**Proteome of a Synechocystis sp. PCC 6803 slr1064 glycosyltransferase deletion mutant compared with wild type**

Slr1064 is a putative membrane-associated glycosyltransferase in the cyanobacterium Synechocystis sp. PCC 6803. Its deletion impairs growth when cells are given glucose (heterotrophic or mixotrophic growth), but not under purely photoautotrophic growth. The gene has been linked to UDP-GlcNAc levels and to regulation of the Calvin cycle. Whole-cell proteomes of the deletion mutant and the wild type were compared using isobaric TMT labelling.

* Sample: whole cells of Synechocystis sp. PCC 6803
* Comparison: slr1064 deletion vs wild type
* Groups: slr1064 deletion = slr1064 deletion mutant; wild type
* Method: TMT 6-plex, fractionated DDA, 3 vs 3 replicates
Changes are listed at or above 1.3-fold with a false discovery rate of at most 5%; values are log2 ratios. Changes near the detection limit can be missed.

Of 1989 proteins tested, 145 were higher and 118 lower in “slr1064 deletion” than in “wild type”.

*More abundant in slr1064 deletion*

| id | accession | name | log2 ratio | same direction in | q |
| --- | --- | --- | --- | --- | --- |
| htrA | P73354 | Putative serine protease HtrA | +2.8 | 3/3 | 0.0001 |
| ssr9005 | ssr9005 | unknown protein | +2.1 | 3/3 | 0.0001 |
| ssl3364 | ssl3364 | CP12 polypeptide | +2.0 | 3/3 | 0.0002 |
| ssr9004 | ssr9004 | hypothetical protein | +2.0 | 3/3 | 0.0003 |
| slr0957 | slr0957 | Slr0957 protein | +1.9 | 3/3 | 0.0005 |
| sll0685 | sll0685 | Sll0685 protein | +1.5 | 3/3 | 2e-05 |
| slr0288 | slr0288 | glutamate--ammonia ligase | +1.4 | 3/3 | 7e-05 |
| sll7063 | sll7063 | unknown protein | +1.4 | 3/3 | 0.0003 |
| nadA | P74578 | Quinolinate synthase | +1.4 | 3/3 | 0.0001 |
| slr7054 | slr7054 | unknown protein | +1.3 | 3/3 | 0.0001 |
| sll1737 | P73387 | Tic20 family protein | +1.3 | 3/3 | 0.003 |
| sll1911 | sll1911 | Sll1911 protein | +1.2 | 3/3 | 0.001 |
| ssl0312 | ssl0312 | Ssl0312 protein | +1.2 | 3/3 | 0.003 |
| sbpA | Q01903 | Sulfate-binding protein | +1.2 | 3/3 | 0.0005 |
| kdpD | P73870 | Putative sensor protein KdpD | +1.1 | 3/3 | 0.002 |
| kdpB | P73867 | Potassium-transporting ATPase ATP-binding subunit | +1.1 | 3/3 | 0.0001 |
| slr1403 | slr1403 | unknown protein | +1.1 | 3/3 | 0.0006 |
| rnj | P54123 | Ribonuclease J | +1.0 | 3/3 | 0.003 |
| slr1564 | slr1564 | group 3 RNA polymerase sigma factor | +1.0 | 3/3 | 0.0006 |
| gpx1 | P74250 | Hydroperoxy fatty acid reductase gpx1 | +0.9 | 3/3 | 0.0005 |
| sll0157 | sll0157 | Sll0157 protein | +0.9 | 3/3 | 0.0006 |
| sll1009 | sll1009 | unknown protein | +0.9 | 3/3 | 0.05 |
| sll7085 | sll7085 | unknown protein | +0.9 | 3/3 | 0.003 |
| sll1541 | P74334 | Apocarotenoid-15,15'-oxygenase | +0.9 | 3/3 | 0.0005 |
| hliC | P73563 | High light-inducible protein HliC | +0.9 | 3/3 | 0.03 |
| slr0104 | P54371 | Uncharacterized protein slr0104 | +0.9 | 3/3 | 0.0008 |
| sll1154 | sll1154 | putative antibiotic efflux protein | +0.9 | 3/3 | 0.002 |
| sll1634 | sll1634 | Sll1634 protein | +0.9 | 3/3 | 0.0007 |
| slr1919 | P73121 | Uncharacterized protein slr1919 | +0.9 | 3/3 | 0.0006 |
| ssl3549 | ssl3549 | Ssl3549 protein | +0.9 | 3/3 | 0.0008 |
| slr0408 | slr0408 | unknown protein | +0.9 | 3/3 | 0.003 |
| sll7090 | sll7090 | unknown protein | +0.8 | 3/3 | 0.0005 |
| sll0154 | Q55575 | Putative gluconeogenesis factor | +0.8 | 3/3 | 0.0006 |
| sll1872 | sll1872 | transcriptional regulator | +0.8 | 3/3 | 0.002 |
| slr0447 | slr0447 | periplasmic protein, ABC-type urea transport system substrate-binding protein | +0.8 | 3/3 | 0.0005 |
| sll0005 | Q55680 | Uncharacterized protein sll0005 | +0.8 | 3/3 | 0.0002 |
| mraY | Q55986 | Phospho-N-acetylmuramoyl-pentapeptide-transferase | +0.8 | 3/3 | 0.003 |
| minC | Q55901 | Probable septum site-determining protein MinC | +0.8 | 3/3 | 0.001 |
| sll1258 | sll1258 | dCTP deaminase | +0.7 | 3/3 | 0.003 |
| sll5050 | sll5050 | probable glycosyltransferase | +0.7 | 3/3 | 0.002 |
| slr7094 | slr7094 | Slr7094 protein | +0.7 | 3/3 | 0.003 |
| ssl8003 | ssl8003 | unknown protein | +0.7 | 3/3 | 0.03 |
| txlA | P73920 | Thiol:disulfide interchange protein TxlA homolog | +0.7 | 3/3 | 0.003 |
| slr1322 | P74002 | Metalloprotease slr1322 | +0.7 | 3/3 | 0.004 |
| slr0643 | slr0643 | Slr0643 protein | +0.7 | 3/3 | 0.004 |
| slr1259 | slr1259 | Slr1259 protein | +0.7 | 3/3 | 0.003 |
| sll1045 | sll1045 | mutator MutT protein | +0.7 | 3/3 | 0.002 |
| slr1535 | slr1535 | Slr1535 protein | +0.7 | 3/3 | 0.004 |
| slr0897 | slr0897 | probable endoglucanase | +0.7 | 3/3 | 0.02 |
| sll7087 | sll7087 | unknown protein | +0.7 | 3/3 | 0.002 |
| crhR | Q55804 | RNA helicase CrhR | +0.7 | 3/3 | 0.01 |
| slr1173 | slr1173 | Slr1173 protein | +0.7 | 3/3 | 0.0008 |
| ndbB | P73735 | Demethylphylloquinone reductase NdbB | +0.7 | 3/3 | 0.0004 |
| slr1498 | slr1498 | putative hydrogenase expression/formation protein HypD | +0.7 | 3/3 | 0.02 |
| ruvC | Q55506 | Crossover junction endodeoxyribonuclease RuvC | +0.6 | 3/3 | 0.002 |
| sll2015 | sll2015 | Sll2015 protein | +0.6 | 3/3 | 0.004 |
| slr2089 | slr2089 | squalene-hopene-cyclase | +0.6 | 3/3 | 0.0004 |
| sepF | P73376 | Cell division protein SepF | +0.6 | 3/3 | 0.01 |
| slr0594 | slr0594 | Slr0594 protein | +0.6 | 3/3 | 0.001 |
| coaBC | P73881 | Coenzyme A biosynthesis bifunctional protein CoaBC | +0.6 | 3/3 | 0.01 |
| katG | P73911 | Catalase-peroxidase | +0.6 | 3/3 | 0.004 |
| sll0188 | sll0188 | unknown protein | +0.6 | 3/3 | 0.0008 |
| nrtA | P73452 | Nitrate/nitrite binding protein NrtA | +0.6 | 3/3 | 0.0005 |
| slr2131 | slr2131 | RND multidrug efflux transporter | +0.6 | 3/3 | 0.0009 |
| slr1687 | slr1687 | Slr1687 protein | +0.6 | 3/3 | 0.004 |
| slr0959 | slr0959 | Slr0959 protein | +0.6 | 3/3 | 0.04 |
| sll0430 | sll0430 | HtpG, heat shock protein 90, molecular chaperone | +0.6 | 3/3 | 0.003 |
| slr5088 | slr5088 | probable short-chain dehydrogenase | +0.6 | 3/3 | 0.02 |
| sll0704 | sll0704 | cysteine desulfurase | +0.6 | 3/3 | 0.02 |
| rsmI | P74038 | Ribosomal RNA small subunit methyltransferase I | +0.6 | 3/3 | 0.02 |
| slr1717 | P73846 | Uncharacterized protein slr1717 | +0.6 | 3/3 | 0.004 |
| slr0237 | slr0237 | glycogen operon protein GlgX homolog | +0.6 | 3/3 | 0.009 |
| slr0740 | slr0740 | Slr0740 protein | +0.6 | 3/3 | 0.008 |
| sll1696 | sll1696 | Sll1696 protein | +0.6 | 3/3 | 0.01 |
| slr0093 | P50027 | DnAJ-like protein slr0093 | +0.6 | 3/3 | 0.01 |
| gnd | P52208 | 6-phosphogluconate dehydrogenase, decarboxylating | +0.5 | 3/3 | 0.0004 |
| slr1818 | slr1818 | Slr1818 protein | +0.5 | 3/3 | 0.003 |
| sll7089 | sll7089 | unknown protein | +0.5 | 3/3 | 0.0006 |
| slr0955 | P74328 | Uncharacterized tRNA/rRNA methyltransferase slr0955 | +0.5 | 3/3 | 0.009 |
| sll0680 | sll0680 | phosphate-binding periplasmic protein precursor (PBP) | +0.5 | 3/3 | 0.006 |
| sll1377 | P74165 | Beta-monoglucosyldiacylglycerol synthase | +0.5 | 3/3 | 0.01 |
| sll1652 | sll1652 | Sll1652 protein | +0.5 | 3/3 | 0.05 |
| slr1271 | slr1271 | probable UDP-N-acetyl-D-mannosaminuronic acid transferase | +0.5 | 3/3 | 0.003 |
| sll1053 | sll1053 | Sll1053 protein | +0.5 | 3/3 | 0.002 |
| ahcY | P74008 | Adenosylhomocysteinase | +0.5 | 3/3 | 0.007 |
| sll0654 | sll0654 | alkaline phosphatase | +0.5 | 3/3 | 0.01 |
| slr0612 | P72581 | Uncharacterized RNA pseudouridine synthase slr0612 | +0.5 | 3/3 | 0.04 |
| slr0734 | slr0734 | Slr0734 protein | +0.5 | 3/3 | 0.03 |
| hhoB | P73940 | Putative serine protease HhoB | +0.5 | 3/3 | 0.004 |
| gcvP | P74416 | Glycine dehydrogenase (decarboxylating) | +0.5 | 3/3 | 0.003 |
| sll0623 | sll0623 | unknown protein | +0.5 | 3/3 | 0.02 |
| lipB | P74519 | Octanoyltransferase | +0.5 | 3/3 | 0.01 |
| slr1053 | slr1053 | unknown protein | +0.5 | 3/3 | 0.01 |
| ssr1766 | ssr1766 | Ssr1766 protein | +0.5 | 3/3 | 0.02 |
| pstB2 | Q55195 | Phosphate import ATP-binding protein PstB 2 | +0.5 | 3/3 | 0.01 |
| sll0723 | sll0723 | unknown protein | +0.5 | 3/3 | 0.004 |
| sll0038 | sll0038 | positive phototaxis protein, two-component response regulator PatA subfamily | +0.5 | 3/3 | 0.008 |
| sll0749 | sll0749 | Sll0749 protein | +0.5 | 3/3 | 0.03 |
| groES | Q05971 | Co-chaperonin GroES | +0.5 | 3/3 | 0.02 |
| phaC | P73390 | Poly(3-hydroxyalkanoate) polymerase subunit PhaC | +0.5 | 3/3 | 0.01 |
| sll7028 | sll7028 | Sll7028 protein | +0.5 | 3/3 | 0.01 |
| sll0887 | sll0887 | putative modulator of DNA gyrase | +0.5 | 3/3 | 0.009 |
| slr1203 | slr1203 | Slr1203 protein | +0.5 | 3/3 | 0.05 |
| slr0535 | slr0535 | protease | +0.5 | 3/3 | 0.002 |
| sll2008 | sll2008 | processing protease | +0.5 | 3/3 | 0.02 |
| gloB | P72933 | Hydroxyacylglutathione hydrolase | +0.5 | 3/3 | 0.02 |
| slr6100 | slr6100 | Slr6100 protein | +0.5 | 3/3 | 0.01 |
| gap1 | P49433 | Glyceraldehyde-3-phosphate dehydrogenase 1 | +0.5 | 3/3 | 0.0007 |
| sll0867 | sll0867 | Sll0867 protein | +0.5 | 3/3 | 0.003 |
| sll0325 | sll0325 | Sll0325 protein | +0.5 | 3/3 | 0.02 |
| lepB2 | P73157 | Probable signal peptidase I-2 | +0.5 | 3/3 | 0.02 |
| ssl1972 | P72925 | UPF0367 protein ssl1972 | +0.5 | 3/3 | 0.01 |
| slr0091 | slr0091 | aldehyde dehydrogenase | +0.5 | 3/3 | 0.002 |
| sll7078 | sll7078 | unknown protein | +0.5 | 3/3 | 0.005 |
| slr0445 | slr0445 | Slr0445 protein | +0.4 | 3/3 | 0.01 |
| slr1367 | slr1367 | glycogen phosphorylase | +0.4 | 3/3 | 0.002 |
| recA | P74737 | Protein RecA | +0.4 | 3/3 | 0.002 |
| slr0334 | slr0334 | unknown protein | +0.4 | 3/3 | 0.02 |
| sll0141 | sll0141 | Sll0141 protein | +0.4 | 3/3 | 0.01 |
| slr1207 | slr1207 | Slr1207 protein | +0.4 | 3/3 | 0.005 |
| slr0453 | P74690 | Probable phosphoketolase | +0.4 | 3/3 | 0.004 |
| slr1612 | slr1612 | Slr1612 protein | +0.4 | 3/3 | 0.01 |
| sigA | P74565 | RNA polymerase sigma factor SigA | +0.4 | 3/3 | 0.01 |
| metK | P72871 | S-adenosylmethionine synthase | +0.4 | 3/3 | 0.01 |
| rpoB | P77965 | DNA-directed RNA polymerase subunit beta | +0.4 | 3/3 | 0.02 |
| glnB | Q55247 | Nitrogen regulatory protein P-II | +0.4 | 3/3 | 0.02 |
| glmS | P72720 | Glutamine--fructose-6-phosphate aminotransferase [isomerizing] | +0.4 | 3/3 | 0.01 |
| ccsA | P72978 | Cytochrome c biogenesis protein CcsA | +0.4 | 3/3 | 0.01 |
| slr0534 | slr0534 | probable transglycosylase | +0.4 | 3/3 | 0.003 |
| sll0086 | Q55794 | Putative arsenical pump-driving ATPase | +0.4 | 3/3 | 0.007 |
| slr6103 | slr6103 | Slr6103 protein | +0.4 | 3/3 | 0.02 |
| slr1384 | slr1384 | Slr1384 protein | +0.4 | 3/3 | 0.007 |
| sll0100 | P54984 | Probable hydrolase sll0100 | +0.4 | 3/3 | 0.01 |
| clpR | P74466 | Putative ATP-dependent Clp protease proteolytic subunit-like | +0.4 | 3/3 | 0.003 |
| ssl2874 | P74607 | Putative regulatory protein ssl2874 | +0.4 | 3/3 | 0.007 |
| slr0226 | slr0226 | unknown protein | +0.4 | 3/3 | 0.04 |
| sll1151 | sll1151 | unknown protein | +0.4 | 3/3 | 0.005 |
| slr0338 | slr0338 | probable oxidoreductase | +0.4 | 3/3 | 0.01 |
| era | Q55526 | GTPase Era | +0.4 | 3/3 | 0.02 |
| sll1900 | sll1900 | acetyltransferase | +0.4 | 3/3 | 0.04 |
| slr1895 | slr1895 | Slr1895 protein | +0.4 | 3/3 | 0.02 |
| def | P73441 | Peptide deformylase | +0.4 | 3/3 | 0.01 |
| slr1998 | slr1998 | Slr1998 protein | +0.4 | 3/3 | 0.006 |
| slr1206 | slr1206 | Slr1206 protein | +0.4 | 3/3 | 0.04 |
| sll0136 | sll0136 | aminopeptidase P | +0.4 | 3/3 | 0.02 |

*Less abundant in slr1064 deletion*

| id | protein name | log2 ratio | same direction in | q |
| --- | --- | --- | --- | --- |
| ssl6023 | unknown protein | -4.2 | 3/3 | 5e-05 |
| ssl6035 | unknown protein | -3.4 | 3/3 | 3e-05 |
| slr1064 | probable glycosyltransferase | -3.2 | 3/3 | 9e-06 |
| sll6036 | chromosome partitioning protein, ParA family | -3.0 | 3/3 | 2e-05 |
| arsI2/arsI1 | Arsenate reductase ArsI2 | -2.2 | 3/3 | 0.0004 |
| slr1396 | unknown protein | -1.9 | 3/3 | 0.0004 |
| slr1232 | unknown protein | -1.5 | 3/3 | 0.0007 |
| slr1066 | unknown protein | -1.4 | 3/3 | 6e-05 |
| pxcA | Proton extrusion protein PxcA | -1.3 | 3/3 | 0.004 |
| pbsA1 | Heme oxygenase 1 | -1.3 | 3/3 | 0.0001 |
| sll1871 | two-component system sensory histidine kinase | -1.2 | 3/3 | 4e-05 |
| cpcL | Photosystem I-associated linker protein CpcL | -1.2 | 3/3 | 0.0005 |
| sll0886 | Sll0886 protein | -1.2 | 3/3 | 0.01 |
| slr0666 | unknown protein | -1.1 | 3/3 | 0.003 |
| slr1306 | Slr1306 protein | -1.0 | 3/3 | 0.0004 |
| slr0106 | unknown protein | -0.9 | 3/3 | 0.0002 |
| ssr1528 | Ssr1528 protein | -0.9 | 3/3 | 0.04 |
| slr1077 | probable glycosyltransferase | -0.9 | 3/3 | 0.002 |
| ssl1046 | Ssl1046 protein | -0.9 | 3/3 | 0.01 |
| sll0022 | unknown protein | -0.8 | 3/3 | 0.0004 |
| slr6016 | unknown protein | -0.8 | 3/3 | 0.003 |
| sll0615 | GDT1-like protein sll0615 | -0.8 | 3/3 | 0.02 |
| slr0244 | Slr0244 protein | -0.8 | 3/3 | 0.0003 |
| psaF | Photosystem I reaction center subunit III | -0.8 | 3/3 | 0.03 |
| sll0042 | methyl-accepting chemotaxis protein for positive phototaxis | -0.8 | 3/3 | 0.05 |
| sll0180 | Sll0180 protein | -0.8 | 3/3 | 0.0004 |
| folP | Dihydropteroate synthase | -0.8 | 3/3 | 0.002 |
| sll0148 | Sll0148 protein | -0.8 | 3/3 | 0.0008 |
| sll0318 | Sll0318 protein | -0.8 | 3/3 | 0.03 |
| slr1035 | Slr1035 protein | -0.8 | 3/3 | 0.0004 |
| sll6017 | Sll6017 protein | -0.7 | 3/3 | 0.0006 |
| slr2047 | PhoH-like protein | -0.7 | 3/3 | 0.0001 |
| slr0105 | Slr0105 protein | -0.7 | 3/3 | 0.01 |
| slr1753 | Slr1753 protein | -0.7 | 3/3 | 0.0004 |
| slr0681 | probable sodium/calcium exchanger protein | -0.7 | 3/3 | 0.02 |
| sll0394 | unknown protein | -0.7 | 3/3 | 0.03 |
| slr0765 | Slr0765 protein | -0.7 | 3/3 | 0.0005 |
| sll1338 | unknown protein | -0.6 | 3/3 | 0.03 |
| sll0501 | Uncharacterized glycosyltransferase sll0501 | -0.6 | 3/3 | 0.005 |
| slr1272 | probable porin | -0.6 | 3/3 | 0.03 |
| sll1308 | probable oxidoreductase | -0.6 | 3/3 | 0.0004 |
| hpf | Ribosome hibernation promotion factor | -0.6 | 3/3 | 0.004 |
| slr0818 | Slr0818 protein | -0.6 | 3/3 | 0.02 |
| slr1072 | GDP-D-mannose dehydratase | -0.6 | 3/3 | 0.0008 |
| slr0967 | Slr0967 protein | -0.6 | 3/3 | 0.006 |
| sll1921 | Sll1921 protein | -0.6 | 3/3 | 0.002 |
| slr1070 | unknown protein | -0.6 | 3/3 | 0.0008 |
| slr0697 | 5-oxoprolinase homolog | -0.6 | 3/3 | 0.006 |
| sll1621 | Peroxiredoxin sll1621 | -0.6 | 3/3 | 0.001 |
| slr0149 | Slr0149 protein | -0.6 | 3/3 | 0.009 |
| slr0670 | Slr0670 protein | -0.6 | 3/3 | 0.02 |
| pgl | 6-phosphogluconolactonase | -0.6 | 3/3 | 0.02 |
| slr0384 | sulfoquinovosyldiacylglycerol biosynthesis protein SqdX | -0.6 | 3/3 | 0.0009 |
| sll1924 | cAMP receptor protein sycrp1 homolog | -0.6 | 3/3 | 0.005 |
| ssr0693 | unknown protein | -0.5 | 3/3 | 0.006 |
| sll1783 | Uncharacterized protein sll1783 | -0.5 | 3/3 | 0.004 |
| sll1891 | unknown protein | -0.5 | 3/3 | 0.004 |
| slr2071 | unknown protein | -0.5 | 3/3 | 0.05 |
| slr0378 | similar to 7-beta-(4-carbaxybutanamido)cephalosporanic acid acylase | -0.5 | 3/3 | 0.003 |
| psaB | Photosystem I P700 chlorophyll a apoprotein A2 | -0.5 | 3/3 | 0.0005 |
| sll0572 | Sll0572 protein | -0.5 | 3/3 | 0.005 |
| slr2018 | unknown protein | -0.5 | 3/3 | 0.002 |
| slr1968 | unknown protein | -0.5 | 3/3 | 0.002 |
| slr2017 | type 4 pilin-like protein, essential for motility | -0.5 | 3/3 | 0.02 |
| slr2016 | type 4 pilin-like protein, essential for motility | -0.5 | 3/3 | 0.04 |
| slr0912 | unknown protein | -0.5 | 3/3 | 0.03 |
| mdh | Malate dehydrogenase | -0.5 | 3/3 | 0.002 |
| sll1636 | ferripyochelin binding protein | -0.5 | 3/3 | 0.009 |
| proS | Proline--tRNA ligase | -0.5 | 3/3 | 0.0009 |
| slr6014 | unknown protein | -0.5 | 3/3 | 0.002 |
| dapB | 4-hydroxy-tetrahydrodipicolinate reductase | -0.5 | 3/3 | 0.003 |
| slr6012 | unknown protein | -0.5 | 3/3 | 0.0006 |
| sll1526 | Uncharacterized protein sll1526 | -0.5 | 3/3 | 0.002 |
| slr1865 | unknown protein | -0.5 | 3/3 | 0.03 |
| slr0280 | Slr0280 protein | -0.5 | 3/3 | 0.009 |
| slr1772 | probable hydrolase, periplasmic protein | -0.5 | 3/3 | 0.006 |
| slr0317 | Slr0317 protein | -0.5 | 3/3 | 0.008 |
| sll1384 | similar to DnaJ protein | -0.5 | 3/3 | 0.006 |
| cmpR | HTH-type transcriptional activator CmpR | -0.5 | 3/3 | 0.04 |
| psaC | Photosystem I iron-sulfur center | -0.5 | 3/3 | 0.002 |
| ssr1480 | putative RNA-binding protein | -0.5 | 3/3 | 0.003 |
| slr0042 | probable porin | -0.5 | 3/3 | 0.03 |
| psaE | Photosystem I reaction center subunit IV | -0.5 | 3/3 | 0.008 |
| fbaA | Fructose-bisphosphate aldolase class 2 | -0.5 | 3/3 | 0.0009 |
| slr1067 | UDP-glucose 4-epimerase | -0.5 | 3/3 | 0.002 |
| sll0735 | Sll0735 protein | -0.4 | 3/3 | 0.004 |
| rcp1 | Response regulator Rcp1 | -0.4 | 3/3 | 0.01 |
| frmA | S-(hydroxymethyl)glutathione dehydrogenase | -0.4 | 3/3 | 0.008 |
| sll0499 | Sll0499 protein | -0.4 | 3/3 | 0.02 |
| slr1902 | putative transposase | -0.4 | 3/3 | 0.03 |
| psaA | Photosystem I P700 chlorophyll a apoprotein A1 | -0.4 | 3/3 | 0.003 |
| slr1939 | unknown protein | -0.4 | 3/3 | 0.006 |
| murF | UDP-N-acetylmuramoyl-tripeptide--D-alanyl-D-alanine ligase | -0.4 | 3/3 | 0.002 |
| fabD | Malonyl CoA-acyl carrier protein transacylase | -0.4 | 3/3 | 0.02 |
| sll0872 | unknown protein | -0.4 | 3/3 | 0.04 |
| ilvC | Ketol-acid reductoisomerase (NADP(+)) | -0.4 | 3/3 | 0.002 |
| sll0051 | Sll0051 protein | -0.4 | 3/3 | 0.04 |
| slr0889 | Uncharacterized protein slr0889 | -0.4 | 3/3 | 0.04 |
| slr0454 | RND multidrug efflux transporter | -0.4 | 3/3 | 0.03 |
| pgk | Phosphoglycerate kinase | -0.4 | 3/3 | 0.004 |
| slr0668 | unknown protein | -0.4 | 3/3 | 0.01 |
| glk | Glucokinase | -0.4 | 3/3 | 0.002 |
| slr1512 | sodium-dependent bicarbonate transporter | -0.4 | 3/3 | 0.009 |
| psaL | Photosystem I reaction center subunit XI | -0.4 | 3/3 | 0.006 |
| slr0739 | geranylgeranyl pyrophosphate synthase | -0.4 | 3/3 | 0.01 |
| sll0072 | Sll0072 protein | -0.4 | 3/3 | 0.02 |
| pcyA | Phycocyanobilin:ferredoxin oxidoreductase | -0.4 | 3/3 | 0.002 |
| murA | UDP-N-acetylglucosamine 1-carboxyvinyltransferase | -0.4 | 3/3 | 0.01 |
| ndhG | NAD(P)H-quinone oxidoreductase chain 6 | -0.4 | 3/3 | 0.04 |
| kaiC1 | Circadian clock oscillator protein KaiC 1 | -0.4 | 3/3 | 0.007 |
| slr2004 | periplasmic protein, function unknown | -0.4 | 3/3 | 0.02 |
| sll0645 | unknown protein | -0.4 | 3/3 | 0.02 |
| cbbS | Ribulose bisphosphate carboxylase small subunit | -0.4 | 3/3 | 0.02 |
| slr1300 | Uncharacterized protein slr1300 | -0.4 | 3/3 | 0.02 |
| sll1021 | Flotillin family inner membrane protein sll1021 | -0.4 | 3/3 | 0.003 |
| sll0043 | positive phototaxis protein, homologous to chemotaxis protein CheA, two-component hybrid histidine kinase | -0.4 | 3/3 | 0.01 |
| slr0172 | hypothetical protein | -0.4 | 3/3 | 0.05 |
| slr1161 | Slr1161 protein | -0.4 | 3/3 | 0.02 |

Slr1064 itself is strongly reduced in the mutant, which confirms the deletion. CP12, the small protein that forms an inhibitory complex with phosphoribulokinase and GAPDH, is among the most increased proteins, alongside the protease HtrA. Several of the largest changes involve proteins encoded on endogenous plasmids (the ssl6/sll6 and ssr9/sll7/slr7 genes), which may reflect differences in plasmid content between the strains rather than loss of the glycosyltransferase.